== TKTL2 (Transketolase-like protein 2) in Homo sapiens ==

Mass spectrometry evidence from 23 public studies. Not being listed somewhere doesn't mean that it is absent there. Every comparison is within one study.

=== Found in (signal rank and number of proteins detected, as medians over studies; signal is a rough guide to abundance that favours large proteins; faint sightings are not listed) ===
- testis — #330 of 3900 (2 studies)
- OV231 cells — #1000 of 7200 (1 study)
- HT-29 cells — #1300 of 9400 (2 studies, 140 to 2400)
- cardiac endothelial cells — #1300 of 8400 (1 study)
- mobilized peripheral blood CD34+ cells — #1400 of 8300 (1 study)
- OVCAR-3 cells — #1500 of 8700 (2 studies, 1200 to 1700)
- liver endothelial cells — #1400 of 8400 (1 study)
- sperm — #1100 of 4000 (7 studies, 370 to 1900)
- leukemic stem/progenitor cells — #1500 of 7800 (1 study)
- OV81.2 cells — #1500 of 7200 (1 study)
- iPSC-derived macrophages — #1700 of 9100 (1 study)
- kidney endothelial cells — #1800 of 8500 (1 study)
- blood outgrowth endothelial cells — #2100 of 8300 (1 study)
- HUVEC — #2200 of 8900 (2 studies, 2100 to 2300)
- lung endothelial cells — #2200 of 8500 (1 study)
- aortic endothelial cells — #2300 of 8600 (1 study)
- brain endothelial cells — #2300 of 8500 (1 study)

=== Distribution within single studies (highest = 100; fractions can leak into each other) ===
- SK-BR-3 cells 100, HCC1569 cells 78, HCC1937 cells 74, HCC70 cells 71, down to LCC2 cells 54
- CAL-51 cells 100, BT-20 cells 85, HCC1419 cells 73, HCC1143 cells 58, down to MDA-MB-157 cells 36
- SUM185PE cells 100, HCC2157 cells 74, MDA-MB-231 cells 60, MDA-MB-453 cells 51, down to MDA-MB-468 cells 45
- P12-ICHIKAWA cells 100, MOLT-13 cells 99, NALM-6 cells 92, RPMI-8402 cells 89, down to HPB-ALL cells 41

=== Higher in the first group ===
- DMAG-17 (3 days) vs untreated, in proliferative early-passage human IMR90 lung fibroblasts: 1.5-fold (n=3)
- serum starvation (0.01% FBS, 1 day) vs complete medium, in proliferative early-passage human IMR90 lung fibroblasts: 1.8-fold (n=3)
- reconditioning with whole blood vs decellularized, in tissue-engineered human veins: 3.5-fold (n=15)

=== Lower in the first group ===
- squamous cell carcinoma vs adenocarcinoma, in early-stage non-small cell lung cancer tumours: 1.4-fold (n=32)
- large cell neuroendocrine carcinoma vs adenocarcinoma, in early-stage non-small cell lung cancer tumours: 1.5-fold (n=10)
- hypospermatogenesis vs obstructive azoospermia with normal spermatogenesis, in formalin-fixed paraffin-embedded testis biopsies from men with azoospermia: 2-fold (n=9)
- Sertoli cell only syndrome vs obstructive azoospermia with normal spermatogenesis, in formalin-fixed paraffin-embedded testis biopsies from men with azoospermia: 3.6-fold (n=9)
- Sertoli cell only syndrome vs hypospermatogenesis, in formalin-fixed paraffin-embedded testis biopsies from men with azoospermia: 1.6-fold (n=9)
- TBXT-inhibiting DARPin D4 vs control DARPin E3_5, both with non-targeting sgRNA, in human UM-Chor1 chordoma cells expressing Cas9: quantified only in control (n=3)

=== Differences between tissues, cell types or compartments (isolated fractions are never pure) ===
- nucleus vs cytosol, resting cells, in Homo sapiens CD4+ T cells: 5.2-fold lower (n=3)
- membrane/organelle fraction vs cytosol, resting cells, in Homo sapiens CD4+ T cells: 2.9-fold lower (n=3)